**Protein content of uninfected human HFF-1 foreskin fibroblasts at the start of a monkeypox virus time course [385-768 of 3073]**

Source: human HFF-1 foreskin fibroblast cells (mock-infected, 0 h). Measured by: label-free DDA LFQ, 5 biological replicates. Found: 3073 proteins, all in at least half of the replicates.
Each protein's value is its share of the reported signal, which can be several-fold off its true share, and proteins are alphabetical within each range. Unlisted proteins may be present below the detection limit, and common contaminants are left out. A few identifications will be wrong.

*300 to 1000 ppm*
AKR1A1
ALDOC
ANXA4
AP2B1
APEX1
ARCN1
ATP1A1
BASP1
CCT4
CMPK1
COPA
COPE
COPG1
CORO1B
COTL1
CRABP2
CRYAB
CS
CSE1L
CTSA
CUTA
DCTN2
DDX1
DHX9
EIF2S3/EIF2S3B
EIF3A
EIF3E
EIF3F
EIF3I
EMD
ERP44
ESYT1
FKBP9
GBE1
GLS
HADHA
HEXB
HMGA1
HNRNPC
IFITM3
IKBIP
ILF2
ILK
KHDRBS1
KIF5B
LGMN
NAMPT
NAP1L4
NT5E
OAT
PCBP2
PDLIM1
PGRMC1
PHB1
PHB2
PHGDH
PLOD1
PSMA6
PSMA7
PSMB1
PSMC6
PSMD11
PTMS
RAB11B
RAC1
RANBP1
RMDN1
RPL11
RPL13
RPL29
RPL32
RPL9
RPS16
RSU1
RTRAF
S100A10
S100A16
SCP2
SEC22B
SEC23A
SERPINB6
SLC25A3
SLC3A2
SPTBN1
SSB
STMN1
SYNCRIP
TBCB
TMED9
TNC
TPD52L2
TPP1
TUBA1A/TUBA3D/TUBA3C/…
TUBB3
UBE2L3
UBE2N
UGP2
VAT1
VPS35
YBX3

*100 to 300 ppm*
AARS1
ACADVL
ACAT2
ADH5
AHCY
AHSA1
AK1
AKAP12
ALCAM
ANP32A
ANP32B
AP2A1
APMAP
ARL8B
ARPC3
ARPC4
ARPC5
ATIC
ATP1B3
ATP2A2
ATP2B4
ATP5PB
ATP6V1A
ATP6V1B2
BAG2
BAG3
BSG
BTF3
C1QBP
CAMK2D
CAND1
CAPN1
CAPRIN1
CARS1
CAST
CAV2
CBR1
CCT7
CD81
CDC37
CEMIP
CFL2
CNDP2
CNN1
COLGALT1
COPB2
COX4I1
COX5A
CRTAP
CSRP2
CTNNA1
CTNND1
CUL4A
CUL4B
DARS1
DCTN1
DDX17
DLD
DNAJA1
DNAJB11
DSP
ECE1
EHD1
EIF2S1
EIF2S2
EIF3B
EIF3C/EIF3CL
EIF3G
EIF3H
EIF3L
EIF3M
EIF4B
EIF4G1
EIF4H
EIF5
EIF6
ELOC
EPRS1
ERH
ERO1A
ERP29
ETHE1
FAM114A1
FARSA
FBLIM1
FERMT2
FH
FILIP1L
FKBP3
FLNB
FMC1/LUC7L2
FTL
FUBP1
FUS
G3BP2
GBA1
GFPT1
GLO1
GLRX
GLUD1
GOLIM4
GREM1
GRHPR
GSPT1
GSTM3
H3-7
HADHB
HDLBP
HERC4
HK1
HLA-C
HMGB2
HNRNPAB
HSP90AB2P
HSPA2
HSPA4
HSPB6
HSPE1
HSPH1
IARS1
IDH1
IDH2
ILF3
IMMT
IMPDH2
JAK1
KARS1
KDELR2
KHSRP
KLC1
LAMC1
LAMP2
LAP3
LIMS1
LMAN2
LMF2
LMNB1
LMNB2
LPP
LRP1
LRPPRC
MACROH2A1
MAP1A
MAP1B
MAP2K2
MAPRE1
MAT2A
MCFD2
MFGE8
MMP14
MRC2
MT-CO2
MTHFD1
NAGK
NANS
NAP1L1
NAPA
NPC2
NPEPPS
NPTN
NSF
NUCB1
NUCB2
NUDC
OLA1
OTUB1
P3H1
PA2G4
PAFAH1B2
PAK2
PALLD
PALM2AKAP2
PCMT1
PCNA
PDCD6IP
PDGFRB
PDLIM4
PDXK
PEPD
PFKL
PGM3
PHPT1
PITRM1
PLOD3
PPA1
PPP1R12A
PRKDC
PSAT1
PSMA2
PSMA3
PSMA4
PSMB2
PSMB3
PSMB4
PSMB6
PSMB7
PSMC2
PSMC3
PSMC5
PSMD3
PSMD6
PSMD7
PSME1
PSME2
PSME4
PTGS1
QARS1
RAB2A
RAB5C
RAB6A
RAD23B
RANGAP1
RARS1
RBBP7
RBL1
RBM3
RNPEP
ROCK1
RPL28
RPL36
RPLP1
RPS21
RPS23
RPS24
RPS26/RPS26P11
RPS28
RPS6
RPS6KA3
RTCB
RUVBL1
RUVBL2
S100A13
SAMHD1
SARS1
SDHA
SEC13
SEC61A1
SERPINE1
SF3B1
SH3BGRL
SHMT2
SLC25A5
SNRPD3
SNX3
SPCS2
SRM
SRP72
SRSF1
SRSF2
SRSF3
SRSF6
SRSF7
SSR1
SSR4
ST13/ST13P4/ST13P5
STAT1
STMN2
STOM
STRAP
STT3A
SUMO2/SUMO4
TBCA
TFG
TGFB1I1
TMED2
TMEM43
TMSB10
TMX3
TNPO1
TRA2B
TRIM28
TWF2
U2AF2
UBE2V1
UGGT1
UQCRC1
UQCRC2
UROD
USO1
USP5
VARS1
VDAC2
VPS29
YARS1